== Bos taurus TTYH3 (Protein tweety homolog) [A0A3Q1M2Y5] ==

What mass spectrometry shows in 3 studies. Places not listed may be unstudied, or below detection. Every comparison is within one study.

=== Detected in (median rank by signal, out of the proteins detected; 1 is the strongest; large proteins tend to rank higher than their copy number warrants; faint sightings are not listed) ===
  myoblasts — rank 720 of 4800 (1 study)

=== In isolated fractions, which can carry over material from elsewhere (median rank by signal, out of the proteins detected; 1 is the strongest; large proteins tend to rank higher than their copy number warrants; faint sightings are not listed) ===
  milk, extracellular vesicles — rank 130 of 500 (1 study)
  seminal plasma, extracellular vesicles — rank 400 of 1800 (1 study)

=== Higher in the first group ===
  primary bovine myoblast lines derived from skeletal muscle and expanded in culture | conventional differentiation medium vs undifferentiated myoblasts in myoblast medium | 2.6x (n=2)